glpQ Glycerophosphodiester phosphodiesterase in Bacillus subtilis

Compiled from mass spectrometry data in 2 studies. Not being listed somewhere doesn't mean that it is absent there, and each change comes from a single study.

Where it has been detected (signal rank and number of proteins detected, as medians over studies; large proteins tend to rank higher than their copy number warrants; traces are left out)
* pellicle biofilm: #570 of 2500 (1 study)

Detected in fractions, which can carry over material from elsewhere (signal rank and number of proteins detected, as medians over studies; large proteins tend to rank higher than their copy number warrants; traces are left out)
* cultured cells, culture medium: #2 of 120 (1 study)

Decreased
* 20 h vs 8 h of biofilm growth — pellicle biofilm of Bacillus subtilis NCIB 3610 — 3.7x (n=3)
* 32 h vs 8 h of biofilm growth — pellicle biofilm of Bacillus subtilis NCIB 3610 — 4.4x (n=3)